**Membrane proteome of the human lung adenocarcinoma cell line NCI-H1975 (rows 1–352 of 5292)**

Membrane proteins were extracted from cultured NCI-H1975 cells, a human non-small-cell lung adenocarcinoma line, digested with Lys-C and profiled by data-independent acquisition mass spectrometry. H1975 carries the EGFR L858R activating mutation together with the T790M gatekeeper mutation, which confers resistance to first-generation EGFR tyrosine kinase inhibitors such as gefitinib and erlotinib.

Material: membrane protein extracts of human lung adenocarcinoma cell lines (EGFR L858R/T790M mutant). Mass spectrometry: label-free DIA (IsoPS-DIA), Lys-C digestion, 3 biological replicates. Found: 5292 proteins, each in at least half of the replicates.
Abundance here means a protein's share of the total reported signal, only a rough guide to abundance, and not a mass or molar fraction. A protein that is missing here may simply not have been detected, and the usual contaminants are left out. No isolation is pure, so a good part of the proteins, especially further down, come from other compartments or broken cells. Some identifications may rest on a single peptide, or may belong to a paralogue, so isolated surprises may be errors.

rank	symbol	abundance (%)
1	GNAI1	2.2
2	LRRC8B	1.8
3	NT5E	1.5
4	CSE1L	1.3
5	ATP1A1	1.3
6	ITGB1	1.2
7	H1-4	1.1
8	LGALS1	0.99
9	SLC25A5	0.83
10	CD47	0.77
11	SLC3A2	0.7
12	RAB7A	0.62
13	TUBA1B	0.61
14	H1-5	0.6
15	H3C1/H3-3A/H3C15	0.55
16	H2BC12/H2BC5/H2BC4/…	0.54
17	F11R	0.54
18	HSP90AB1	0.51
19	H4C1	0.51
20	UBB/UBC/RPS27A/…	0.49
21	GNAQ	0.48
22	EEF1A1	0.43
23	MYO1B	0.41
24	LAMP1	0.41
25	ITGA2	0.41
26	FLNA	0.37
27	ACTB/ACTG1	0.36
28	ALCAM	0.36
29	SLC2A1	0.35
30	ATP1B3	0.35
31	TUBB	0.34
32	LDHA	0.34
33	RALB	0.32
34	ANXA2	0.31
35	RPL7	0.31
36	CD9	0.3
37	AHNAK	0.29
38	TFRC	0.28
39	CD81	0.27
40	RAB5C	0.26
41	RAP2A	0.26
42	SLC25A6	0.25
43	ITGA3	0.25
44	GAPDH	0.24
45	RPL13A	0.23
46	HSPA8	0.23
47	HSPD1	0.22
48	CAV1	0.22
49	RPS3	0.22
50	RPS18	0.22
51	RPS9	0.22
52	H2BC26	0.21
53	MYOF	0.21
54	RPN1	0.21
55	HNRNPK	0.2
56	SLC16A3	0.2
57	KRT18	0.2
58	EEF2	0.2
59	RPL4	0.2
60	MYH9	0.19
61	LRRC59	0.19
62	TUBB4A	0.19
63	RPL23A	0.19
64	KRT7	0.19
65	HSP90AB4P	0.18
66	RPS16	0.18
67	EPCAM	0.18
68	TRIM28	0.18
69	S100A10	0.18
70	NCL	0.18
71	RPL7A	0.17
72	POR	0.17
73	EGFR	0.16
74	ALDOA	0.16
75	CD59	0.16
76	VDAC1	0.16
77	EEF1G	0.16
78	GNA13	0.16
79	HNRNPU	0.16
80	CD63	0.15
81	CTNND1	0.15
82	RPL11	0.15
83	GNAI3	0.15
84	LMNA	0.15
85	HSPB1	0.15
86	RPL27A	0.14
87	RPL18	0.14
88	PRKDC	0.14
89	RAP1B	0.14
90	KRT8	0.14
91	RAC1	0.14
92	HLA-A	0.14
93	CFL1	0.14
94	ANPEP	0.14
95	H1-2	0.14
96	CTSD	0.14
97	CYB5R3	0.13
98	RAB10	0.13
99	RAP2B	0.13
100	EFR3A	0.13
101	LAMP2	0.13
102	SLC25A3	0.13
103	FLNB	0.13
104	PGK1	0.13
105	MVP	0.13
106	RAB43	0.13
107	HSPA2	0.13
108	HSP90AA1	0.13
109	DHX9	0.13
110	H2AC11/H2AC7/H2AC12/…	0.13
111	SCARB1	0.13
112	COX4I1	0.13
113	MCAM	0.12
114	ATP1B1	0.12
115	RP2	0.12
116	HNRNPA2B1	0.12
117	P4HB	0.12
118	RPL23	0.12
119	YES1	0.12
120	HSP90B1	0.12
121	STEAP1	0.12
122	RSL1D1	0.12
123	PLXNB2	0.12
124	ARL8B	0.12
125	ANXA1	0.12
126	RPL12	0.11
127	CDC42	0.11
128	RPL24	0.11
129	RAB11A	0.11
130	RPL9	0.11
131	ATP5F1B	0.11
132	RALA	0.11
133	MUC1	0.11
134	HM13	0.11
135	ITGAV	0.11
136	PSMC2	0.11
137	ITGA6	0.11
138	RPS25	0.11
139	GNAI2	0.1
140	EPHA2	0.1
141	RPS23	0.1
142	DYNC1H1	0.1
143	ITGB6	0.1
144	RPL22	0.1
145	SEPTIN9	0.1
146	ADAM10	0.1
147	ECE1	0.1
148	GNG5	0.1
149	CLTC	0.1
150	XRCC5	0.1
151	NPC1	0.1
152	AHNAK2	0.1
153	DDX5	0.1
154	YWHAZ	0.099
155	PKM	0.099
156	RPL3	0.098
157	CALR	0.097
158	RPL36	0.096
159	SPTAN1	0.096
160	ATP2B1	0.095
161	SLC25A13	0.095
162	ATP1A2	0.094
163	APMAP	0.094
164	RDX	0.093
165	IQGAP1	0.093
166	FUS	0.091
167	GNA15	0.091
168	MYO1C	0.091
169	ATP5F1A	0.09
170	RAN	0.09
171	PPIA	0.089
172	SLC7A5	0.088
173	HNRNPC	0.088
174	GNA11	0.087
175	CPM	0.087
176	HSPA5	0.087
177	ACTN1	0.086
178	CS	0.085
179	GNB1	0.084
180	ITGA5	0.084
181	H2AX	0.083
182	CDCP1	0.083
183	EPHX1	0.081
184	MYBBP1A	0.081
185	RPS7	0.081
186	RPS2	0.08
187	LYN	0.08
188	RPL27	0.079
189	EZR	0.079
190	TACSTD2	0.078
191	TUFM	0.078
192	VDAC2	0.078
193	RPS4X	0.077
194	ST3GAL5	0.077
195	VAPB	0.076
196	ARL8A	0.076
197	CCT6A	0.075
198	RPL6	0.075
199	HSPA1A/HSPA1B	0.074
200	CANX	0.073
201	SSR1	0.073
202	RPS6	0.073
203	NRAS	0.072
204	JUP	0.072
205	VIM	0.072
206	RPS3A	0.072
207	VAPA	0.072
208	SNAP23	0.071
209	ACLY	0.07
210	RPS20	0.07
211	RAB27A	0.07
212	EPHB2	0.07
213	CALM1/CALM2/CALM3	0.069
214	RAB27B	0.069
215	HSPA6	0.068
216	LGALS3	0.068
217	PSMC1	0.068
218	EMP3	0.068
219	LETM1	0.068
220	GLS	0.067
221	MYO1D	0.067
222	VAT1	0.067
223	CCT7	0.067
224	HSPA9	0.066
225	HNRNPR	0.066
226	CPD	0.066
227	CD109	0.066
228	L1CAM	0.066
229	PAFAH2	0.066
230	NPM1	0.065
231	EIF4A1	0.065
232	RPL35A	0.065
233	VCP	0.065
234	CCT3	0.064
235	ITGB4	0.063
236	PROM2	0.063
237	LAMTOR1	0.063
238	SEPTIN2	0.062
239	HNRNPA1	0.06
240	LMAN2	0.06
241	ACTN4	0.06
242	IARS1	0.06
243	ENPEP	0.059
244	ATP5PB	0.059
245	HSD17B10	0.059
246	SNRPD3	0.058
247	RAB34	0.058
248	CCT4	0.058
249	RAB6A	0.057
250	RPS8	0.057
251	DDX39A	0.057
252	CD44	0.057
253	CKAP4	0.056
254	CXADR	0.056
255	SLC30A1	0.056
256	PRKCSH	0.055
257	PSMA7	0.055
258	ADGRE5	0.055
259	LDHB	0.055
260	PSMC5	0.055
261	FLOT2	0.055
262	TOP1	0.055
263	RRAS	0.055
264	SLC16A1	0.055
265	GNB2	0.054
266	PFN1	0.054
267	BCAP31	0.054
268	PI4K2A	0.054
269	PCBP2	0.053
270	RPLP0	0.053
271	ENO1	0.053
272	LRPPRC	0.053
273	SMPDL3B	0.052
274	ERBIN	0.052
275	SF3B1	0.051
276	RAB2A	0.051
277	SPTBN1	0.051
278	ZMPSTE24	0.051
279	RPSA2/RPSA	0.05
280	EEF1D	0.05
281	CCDC175	0.05
282	STEAP2	0.05
283	STX4	0.05
284	IL1RAP	0.05
285	DDX21	0.05
286	ILF3	0.049
287	CCT5	0.049
288	CNP	0.049
289	DDX24	0.049
290	ILF2	0.049
291	COPA	0.049
292	HNRNPD	0.049
293	TSPAN15	0.048
294	CTNNB1	0.048
295	MCM3	0.047
296	DLG1	0.047
297	DDOST	0.047
298	RPL8	0.047
299	OCIAD2	0.047
300	CORO1C	0.047
301	RAP1A	0.047
302	COX5B	0.047
303	MDH2	0.047
304	SUN3	0.046
305	EEF1B2	0.046
306	RPL26	0.046
307	RPS11	0.046
308	AP2B1	0.046
309	PDIA3	0.045
310	C1QBP	0.045
311	RAB1B	0.045
312	F3	0.045
313	CDH1	0.044
314	PLEC	0.044
315	SCAMP4	0.044
316	SLC39A10	0.044
317	TPM4	0.044
318	PYGB	0.043
319	PFKP	0.043
320	PA2G4	0.043
321	RAB13	0.043
322	PTGFRN	0.043
323	PDIA4	0.042
324	ATP5MG	0.042
325	RAB32	0.042
326	RAB14	0.042
327	RPL19	0.042
328	CASK	0.042
329	CYFIP1	0.042
330	IQGAP3	0.042
331	TUBA4A	0.042
332	PPP2R5D	0.042
333	VDAC3	0.042
334	PRDX1	0.042
335	LNPEP	0.042
336	TMBIM6	0.041
337	TKT	0.041
338	TMX1	0.041
339	EIF3A	0.041
340	RPS27	0.041
341	MCM2	0.041
342	SLC1A5	0.041
343	KHDRBS1	0.041
344	HSPE1	0.04
345	RPL14	0.04
346	ERLIN1	0.04
347	PRMT1	0.04
348	IMMT	0.04
349	ACO2	0.04
350	RPS19	0.04
351	TOMM40	0.039
352	RPL7L1	0.039

Plasma-membrane transporters, receptors and adhesion proteins rank high, including the Na+/K+-ATPase subunit ATP1A1, integrins beta-1, alpha-2 and alpha-3, CD47, the amino acid transporter heavy chain SLC3A2 and the ecto-5'-nucleotidase NT5E. Histones, ribosomal proteins and tubulins are also prominent, showing that the membrane extract is a crude fraction carrying nuclear and cytoplasmic material.